PAICS, AIRC domain-containing protein in Canis lupus [A0A5F4D8T6]

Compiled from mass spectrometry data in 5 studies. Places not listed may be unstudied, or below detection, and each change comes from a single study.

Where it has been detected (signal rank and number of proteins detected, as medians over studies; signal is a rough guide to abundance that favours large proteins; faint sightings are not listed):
MDCK cells (Canis lupus familiaris with Influenza A virus) [no. 390 of 1300 (1 study)]
SI-6 cells (Canis lupus familiaris with Influenza A virus) [no. 420 of 1300 (1 study)]
mammary tumor [no. 1300 of 2000 (1 study)]

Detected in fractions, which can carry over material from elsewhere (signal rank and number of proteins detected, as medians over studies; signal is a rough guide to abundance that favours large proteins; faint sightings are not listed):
dog uterine stromal cells, extracellular vesicles [no. 580 of 2200 (1 study)]
ileum, mucus [no. 750 of 3100 (1 study)]
jejunum, mucus [no. 810 of 3500 (1 study)]
proximal colon, mucus [no. 800 of 3200 (1 study)]
duodenum, mucus [no. 920 of 3300 (1 study)]
distal colon, mucus [no. 1000 of 3600 (1 study)]

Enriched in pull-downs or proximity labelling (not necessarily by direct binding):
streptavidin pull-downs of APEX2 proximity-labelled proteins from MDCK-II cells; Pals1-APEX2-EGFP with H2O2 (0 min) vs no-peroxide control: 7.4x (n=3)